Title: nuoI (NADH dehydrogenase-like complex subunit I) in Haloferax volcanii [HVO_0982]

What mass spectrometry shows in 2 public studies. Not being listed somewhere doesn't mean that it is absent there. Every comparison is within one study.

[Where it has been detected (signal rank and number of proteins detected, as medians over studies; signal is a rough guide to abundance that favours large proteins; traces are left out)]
* cultured cells | no. 150 of 2200 (1 study)

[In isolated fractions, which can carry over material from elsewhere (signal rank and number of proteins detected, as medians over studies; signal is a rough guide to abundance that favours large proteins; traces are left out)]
* cultured cells, membranes | no. 100 of 2200 (1 study)
* cultured cells, soluble fraction | no. 400 of 2200 (1 study)